== Chlamydomonas reinhardtii HDS1 (1-hydroxy-2-methyl-2-(E)-butenyl 4-diphosphate synthase) ==

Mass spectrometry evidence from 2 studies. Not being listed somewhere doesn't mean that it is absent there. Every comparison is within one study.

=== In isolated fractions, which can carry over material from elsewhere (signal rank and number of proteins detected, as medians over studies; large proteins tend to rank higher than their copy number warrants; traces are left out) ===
cultured cells, culture medium | rank 120 of 690 (1 study)

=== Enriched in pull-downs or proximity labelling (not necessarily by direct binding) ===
anti-HA pull-downs from Chlamydomonas reinhardtii cells | HA-tagged uL5 pull-down (chloramphenicol) vs untagged control pull-down | 7-fold (n=3)
anti-HA pull-downs from Chlamydomonas reinhardtii cells | HA-tagged uS3 pull-down (chloramphenicol) vs wild-type untagged control pull-down | 11-fold (n=3)